Title: Chlamydomonas reinhardtii CHLRE_02g119550v5, Uncharacterized protein

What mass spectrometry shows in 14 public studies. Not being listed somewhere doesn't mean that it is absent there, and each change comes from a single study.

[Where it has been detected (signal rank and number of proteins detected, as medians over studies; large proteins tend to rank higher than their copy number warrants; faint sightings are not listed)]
- cultured cells [#640 of 2600 (13 studies, middle half 340 to 740)]

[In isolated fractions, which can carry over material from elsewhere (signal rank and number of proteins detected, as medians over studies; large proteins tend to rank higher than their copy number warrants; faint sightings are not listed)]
- cultured cells, mitochondria [#92 of 600 (1 study)]
- cultured cells, thylakoids [#280 of 2200 (1 study)]